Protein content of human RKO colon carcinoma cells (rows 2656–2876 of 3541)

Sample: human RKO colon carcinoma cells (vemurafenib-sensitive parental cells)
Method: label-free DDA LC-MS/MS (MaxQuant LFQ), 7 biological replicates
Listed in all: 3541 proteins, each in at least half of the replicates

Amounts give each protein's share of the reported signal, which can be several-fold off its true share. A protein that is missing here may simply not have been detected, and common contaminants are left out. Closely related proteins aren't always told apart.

SLC30A7 – Zinc transporter 7 | 18 ppm
PRKAG2 – 5'-AMP-activated protein kinase subunit gamma-2 | 17 ppm, detected in 6 of 7
TBCC – Tubulin-specific chaperone C | 17 ppm
ITCH – E3 ubiquitin-protein ligase Itchy homolog | 17 ppm
PDP1 – [Pyruvate dehydrogenase [acetyl-transferring]]-phosphatase 1, mitochondrial | 17 ppm
DDX41 – Probable ATP-dependent RNA helicase DDX41 | 17 ppm
GTF2H2/GTF2H2C – General transcription factor IIH subunit 2 | 17 ppm
TASOR – Protein TASOR | 17 ppm
PBDC1 – Protein PBDC1 | 17 ppm
WDFY1 – WD repeat and FYVE domain-containing protein 1 | 17 ppm
SMAD5 – Mothers against decapentaplegic homolog 5 | 17 ppm
PCBD1 – Pterin-4-alpha-carbinolamine dehydratase | 17 ppm, detected in 5 of 7
DCAF7 – DDB1- and CUL4-associated factor 7 | 17 ppm, detected in 6 of 7
INTS14 – Integrator complex subunit 14 | 17 ppm, detected in 6 of 7
ZNF787 – Zinc finger protein 787 | 17 ppm
LEMD2 – LEM domain-containing protein 2 | 17 ppm
TIMM29 – Mitochondrial import inner membrane translocase subunit Tim29 | 17 ppm
GSTM1/GSTM4 – Glutathione S-transferase Mu 1 | 17 ppm
STAMBP – STAM-binding protein | 17 ppm
SLC38A5 – Sodium-coupled neutral amino acid transporter 5 | 17 ppm, detected in 6 of 7
RNF6 – E3 ubiquitin-protein ligase RNF6 | 17 ppm
RHOT1 – Mitochondrial Rho GTPase 1 | 17 ppm
CCNT1 – Cyclin-T1 | 17 ppm
SP100 – Nuclear autoantigen Sp-100 | 17 ppm
SF3B6 – Splicing factor 3B subunit 6 | 17 ppm
CAB39 – Calcium-binding protein 39 | 17 ppm, detected in 6 of 7
HRAS/KRAS/NRAS – GTPase HRas | 17 ppm, detected in 6 of 7
DDX19B – ATP-dependent RNA helicase DDX19B | 17 ppm
KGD4 – Alpha-ketoglutarate dehydrogenase component 4 | 17 ppm
INTS11 – Integrator complex subunit 11 | 17 ppm
NIPSNAP3A – Protein NipSnap homolog 3A | 17 ppm
NELFCD – Negative elongation factor C/D | 17 ppm
RPS6KA3 – Ribosomal protein S6 kinase alpha-3 | 17 ppm
BRD2 – Bromodomain-containing protein 2 | 17 ppm
BST2 – Bone marrow stromal antigen 2 | 17 ppm
SFXN4 – Sideroflexin-4 | 17 ppm, detected in 5 of 7
RCOR1 – REST corepressor 1 | 17 ppm, detected in 6 of 7
GTF3C2 – General transcription factor 3C polypeptide 2 | 17 ppm
GTF2H3 – General transcription factor IIH subunit 3 | 17 ppm
PREPL – Prolyl endopeptidase-like | 17 ppm, detected in 6 of 7
SCO2 – Protein SCO2 homolog, mitochondrial | 17 ppm
SH3BP1/BARGIN – SH3 domain-binding protein 1 | 17 ppm
GCFC2 – Intron Large complex component GCFC2 | 17 ppm
SLC39A14 – Metal cation symporter ZIP14 | 17 ppm, detected in 5 of 7
DOCK7 – Dedicator of cytokinesis protein 7 | 17 ppm, detected in 6 of 7
PRC1 – Protein regulator of cytokinesis 1 | 17 ppm
TLK1 – Serine/threonine-protein kinase tousled-like 1 | 17 ppm
LRWD1 – Leucine-rich repeat and WD repeat-containing protein 1 | 17 ppm
ZC3HC1 – Zinc finger C3HC-type protein 1 | 17 ppm
GTF2E1 – General transcription factor IIE subunit 1 | 17 ppm, detected in 6 of 7
STAU2 – Double-stranded RNA-binding protein Staufen homolog 2 | 17 ppm
SLC35B2 – Adenosine 3'-phospho 5'-phosphosulfate transporter 1 | 17 ppm
CAPNS1 – Calpain small subunit 1 | 17 ppm
SCAMP2 – Secretory carrier-associated membrane protein 2 | 16 ppm
LARP7 – La-related protein 7 | 16 ppm, detected in 6 of 7
VMP1 – Vacuole membrane protein 1 | 16 ppm
RBBP6 – E3 ubiquitin-protein ligase RBBP6 | 16 ppm
HEXB – Beta-hexosaminidase subunit beta | 16 ppm
CCDC25 – Coiled-coil domain-containing protein 25 | 16 ppm
AMFR – E3 ubiquitin-protein ligase AMFR | 16 ppm
DNAJB12 – DnaJ homolog subfamily B member 12 | 16 ppm
CNPY2 – Protein canopy homolog 2 | 16 ppm
SMURF2 – E3 ubiquitin-protein ligase SMURF2 | 16 ppm
XPO4 – Exportin-4 | 16 ppm
RAD18 – E3 ubiquitin-protein ligase RAD18 | 16 ppm, detected in 6 of 7
LRRFIP2 – Leucine-rich repeat flightless-interacting protein 2 | 16 ppm
YY1 – Transcriptional repressor protein YY1 | 16 ppm
MDN1 – Midasin | 16 ppm, detected in 6 of 7
SLX9 – Ribosome biogenesis protein SLX9 homolog | 16 ppm, detected in 5 of 7
FAM20B – Glycosaminoglycan xylosylkinase | 16 ppm
APIP – Methylthioribulose-1-phosphate dehydratase | 16 ppm
GTF2E2 – Transcription initiation factor IIE subunit beta | 16 ppm
NUB1 – NEDD8 ultimate buster 1 | 16 ppm
GMPR – GMP reductase 1 | 16 ppm
NUP54 – Nucleoporin p54 | 16 ppm
ZFAND1 – AN1-type zinc finger protein 1 | 16 ppm
SLC27A2 – Long-chain fatty acid transport protein 2 | 16 ppm
KAT7 – Histone acetyltransferase KAT7 | 16 ppm
CAMSAP3 – Calmodulin-regulated spectrin-associated protein 3 | 16 ppm
EIF4E2 – Eukaryotic translation initiation factor 4E type 2 | 16 ppm
PCMT1 – Protein-L-isoaspartate(D-aspartate) O-methyltransferase | 16 ppm, detected in 4 of 7
SMARCC1 – SWI/SNF complex subunit SMARCC1 | 16 ppm, detected in 6 of 7
MEAK7 – MTOR-associated protein MEAK7 | 16 ppm
GOLGA4 – Golgin subfamily A member 4 | 16 ppm
JMJD6 – Bifunctional arginine demethylase and lysyl-hydroxylase JMJD6 | 16 ppm
RBM12B – RNA-binding protein 12B | 16 ppm
TATDN1 – Deoxyribonuclease TATDN1 | 16 ppm
PPIE – Peptidyl-prolyl cis-trans isomerase E | 16 ppm
ZFP91 – E3 ubiquitin-protein ligase ZFP91 | 16 ppm
TM9SF4 – Transmembrane 9 superfamily member 4 | 16 ppm
CCNK – Cyclin-K | 16 ppm
TPRG1L – Tumor protein p63-regulated gene 1-like protein | 16 ppm
BAIAP2 – BAR/IMD domain-containing adapter protein 2 | 16 ppm
PATL1 – Protein PAT1 homolog 1 | 16 ppm
MKLN1 – Muskelin | 16 ppm, detected in 6 of 7
PDXP – Chronophin | 16 ppm
NUDT2 – Bis(5'-nucleosyl)-tetraphosphatase [asymmetrical] | 16 ppm
ARIH2 – E3 ubiquitin-protein ligase ARIH2 | 16 ppm
PIK3C2A – Phosphatidylinositol 4-phosphate 3-kinase C2 domain-containing subunit alpha | 16 ppm
CMSS1 – Protein CMSS1 | 16 ppm
RAB3IP – Rab-3A-interacting protein | 16 ppm
ALG5 – Dolichyl-phosphate beta-glucosyltransferase | 16 ppm, detected in 6 of 7
CLIP2 – CAP-Gly domain-containing linker protein 2 | 16 ppm
PTCD1 – Pentatricopeptide repeat-containing protein 1, mitochondrial | 16 ppm
NUBP2 – Cytosolic Fe-S cluster assembly factor NUBP2 | 16 ppm, detected in 5 of 7
GPATCH8 – G patch domain-containing protein 8 | 15 ppm
NSRP1 – Nuclear speckle splicing regulatory protein 1 | 15 ppm
CTSC – Dipeptidyl peptidase 1 | 15 ppm
ELP3 – Elongator complex protein 3 | 15 ppm
LNPK – Endoplasmic reticulum junction formation protein lunapark | 15 ppm
TNRC18 – Trinucleotide repeat-containing gene 18 protein | 15 ppm, detected in 6 of 7
SARM1 – NAD(+) hydrolase SARM1 | 15 ppm
NDUFA7 – NADH dehydrogenase [ubiquinone] 1 alpha subcomplex subunit 7 | 15 ppm
CHMP4C – Charged multivesicular body protein 4c | 15 ppm
TKFC – Triokinase/FMN cyclase | 15 ppm
SYPL1 – Synaptophysin-like protein 1 | 15 ppm
HIP1 – Huntingtin-interacting protein 1 | 15 ppm, detected in 5 of 7
LAMC1 – Laminin subunit gamma-1 | 15 ppm
WDR44 – WD repeat-containing protein 44 | 15 ppm
DPH5 – Diphthine methyl ester synthase | 15 ppm
DNAJC10 – DnaJ homolog subfamily C member 10 | 15 ppm
GSTK1 – Glutathione S-transferase kappa 1 | 15 ppm
TONSL – Tonsoku-like protein | 15 ppm, detected in 5 of 7
PDCD10 – Programmed cell death protein 10 | 15 ppm
PFKFB3 – 6-phosphofructo-2-kinase/fructose-2,6-bisphosphatase 3 | 15 ppm
RIOX1 – Ribosomal oxygenase 1 | 15 ppm
FBXO7 – F-box only protein 7 | 15 ppm
FAM114A2 – Protein FAM114A2 | 15 ppm
OCRL – Inositol polyphosphate 5-phosphatase OCRL | 15 ppm
ERP29 – Endoplasmic reticulum resident protein 29 | 15 ppm
OTUD4 – OTU domain-containing protein 4 | 15 ppm
GALNT7 – N-acetylgalactosaminyltransferase 7 | 15 ppm, detected in 6 of 7
S100A13 – Protein S100-A13 | 15 ppm, detected in 6 of 7
SPAG1 – Sperm-associated antigen 1 | 15 ppm, detected in 6 of 7
POLA2 – DNA polymerase alpha subunit B | 15 ppm
NPTN – Neuroplastin | 15 ppm
KCTD5 – BTB/POZ domain-containing protein KCTD5 | 15 ppm
SNX27 – Sorting nexin-27 | 15 ppm
UCHL5 – Ubiquitin carboxyl-terminal hydrolase isozyme L5 | 15 ppm, detected in 6 of 7
DENND4C – DENN domain-containing protein 4C | 15 ppm, detected in 6 of 7
NAPA – Alpha-soluble NSF attachment protein | 15 ppm, detected in 6 of 7
AAK1 – AP2-associated protein kinase 1 | 15 ppm
NCAPG2 – Condensin-2 complex subunit G2 | 15 ppm
KIAA2013 – Uncharacterized protein KIAA2013 | 15 ppm
ASPSCR1 – Tether containing UBX domain for GLUT4 | 15 ppm
ATP2B4 – Plasma membrane calcium-transporting ATPase 4 | 15 ppm
ARHGAP17 – Rho GTPase-activating protein 17 | 15 ppm, detected in 6 of 7
METTL2B – tRNA N(3)-cytidine methyltransferase METTL2B | 15 ppm
PTPN2 – Tyrosine-protein phosphatase non-receptor type 2 | 15 ppm, detected in 6 of 7
INCENP – Inner centromere protein | 15 ppm
EXOC8 – Exocyst complex component 8 | 15 ppm
MTIF2 – Translation initiation factor IF-2, mitochondrial | 15 ppm
TPM1 – Tropomyosin alpha-1 chain | 15 ppm
LRSAM1 – E3 ubiquitin-protein ligase LRSAM1 | 15 ppm
AKR7A3 – Aldo-keto reductase family 7 member A3 | 15 ppm, detected in 6 of 7
PNPLA2 – Patatin-like phospholipase domain-containing protein 2 | 15 ppm, detected in 6 of 7
TAB2 – TGF-beta-activated kinase 1 and MAP3K7-binding protein 2 | 15 ppm, detected in 4 of 7
CNOT10 – CCR4-NOT transcription complex subunit 10 | 15 ppm
SETX – Probable helicase senataxin | 15 ppm
MPST – 3-mercaptopyruvate sulfurtransferase | 15 ppm
GNL3L – Guanine nucleotide-binding protein-like 3-like protein | 14 ppm
DYNLT1 – Dynein light chain Tctex-type 1 | 14 ppm
CBFB – Core-binding factor subunit beta | 14 ppm
C1orf52 – UPF0690 protein C1orf52 | 14 ppm, detected in 6 of 7
TPD52 – Tumor protein D52 | 14 ppm, detected in 6 of 7
TTC39C – Tetratricopeptide repeat protein 39C | 14 ppm
FKBP2 – Peptidyl-prolyl cis-trans isomerase FKBP2 | 14 ppm, detected in 4 of 7
MPRIP – Myosin phosphatase Rho-interacting protein | 14 ppm
SMAD2/SMAD3/SMAD9 – Mothers against decapentaplegic homolog 2 | 14 ppm
ATPAF1 – ATP synthase mitochondrial F1 complex assembly factor 1 | 14 ppm
ACP1 – Low molecular weight phosphotyrosine protein phosphatase | 14 ppm, detected in 4 of 7
SCAF8 – SR-related and CTD-associated factor 8 | 14 ppm
NDC1 – Nucleoporin NDC1 | 14 ppm, detected in 6 of 7
PLPBP – Pyridoxal phosphate homeostasis protein | 14 ppm, detected in 6 of 7
MARK3 – MAP/microtubule affinity-regulating kinase 3 | 14 ppm
DLGAP5 – Disks large-associated protein 5 | 14 ppm
RAB5B – Ras-related protein Rab-5B | 14 ppm, detected in 5 of 7
WDR26 – WD repeat-containing protein 26 | 14 ppm, detected in 5 of 7
FNDC3A – Fibronectin type-III domain-containing protein 3A | 14 ppm
MAD1L1 – Mitotic spindle assembly checkpoint protein MAD1 | 14 ppm
FXR1 – RNA-binding protein FXR1 | 14 ppm
STAG1 – Cohesin subunit SA-1 | 14 ppm, detected in 6 of 7
BLM – RecQ-like DNA helicase BLM | 14 ppm, detected in 4 of 7
ARHGEF16 – Rho guanine nucleotide exchange factor 16 | 14 ppm
ZNF593 – Zinc finger protein 593 | 14 ppm, detected in 6 of 7
ORC6 – Origin recognition complex subunit 6 | 14 ppm
ISCA1 – Iron-sulfur cluster assembly 1 homolog, mitochondrial | 14 ppm
HIBADH – 3-hydroxyisobutyrate dehydrogenase, mitochondrial | 14 ppm
NUTF2 – Nuclear transport factor 2 | 14 ppm
GRN – Progranulin | 14 ppm
MRPL32 – Large ribosomal subunit protein bL32m | 14 ppm, detected in 6 of 7
MSRA – Mitochondrial peptide methionine sulfoxide reductase | 14 ppm
PPOX – Protoporphyrinogen oxidase | 14 ppm, detected in 5 of 7
TRAPPC5 – Trafficking protein particle complex subunit 5 | 14 ppm
TGOLN2 – Trans-Golgi network integral membrane protein 2 | 14 ppm
MCU – Calcium uniporter protein, mitochondrial | 14 ppm
LAMB3 – Laminin subunit beta-3 | 14 ppm
RPP40 – Ribonuclease P protein subunit p40 | 14 ppm
FCF1 – rRNA-processing protein FCF1 homolog | 14 ppm
SCO1 – Protein SCO1 homolog, mitochondrial | 14 ppm
BRAT1 – Integrator complex assembly factor BRAT1 | 14 ppm, detected in 6 of 7
GGH – Gamma-glutamyl hydrolase | 14 ppm
LPIN1 – Phosphatidate phosphatase LPIN1 | 14 ppm
ERAL1 – GTPase Era, mitochondrial | 14 ppm, detected in 6 of 7
MTOR – Serine/threonine-protein kinase mTOR | 14 ppm
GRPEL1 – GrpE protein homolog 1, mitochondrial | 14 ppm
SIGMAR1 – Sigma non-opioid intracellular receptor 1 | 14 ppm, detected in 4 of 7
GPAA1 – GPI-anchor transamidase component GPAA1 | 14 ppm
XPC – DNA repair protein complementing XP-C cells | 14 ppm
MRPS14 – Small ribosomal subunit protein uS14m | 14 ppm
ARID4A – AT-rich interactive domain-containing protein 4A | 14 ppm, detected in 4 of 7
RAF1 – RAF proto-oncogene serine/threonine-protein kinase | 14 ppm
WASHC2C/WASHC2A – WASH complex subunit 2C | 14 ppm, detected in 6 of 7
SLC4A2 – Anion exchange protein 2 | 14 ppm
CHEK2 – Serine/threonine-protein kinase Chk2 | 14 ppm, detected in 6 of 7
GMFB – Glia maturation factor beta | 14 ppm, detected in 5 of 7
RARS2 – Probable arginine--tRNA ligase, mitochondrial | 14 ppm, detected in 6 of 7
LUC7L – Putative RNA-binding protein Luc7-like 1 | 14 ppm
RNASEH2B – Ribonuclease H2 subunit B | 14 ppm
MAFF – Transcription factor MafF | 14 ppm
TMED4 – Transmembrane emp24 domain-containing protein 4 | 14 ppm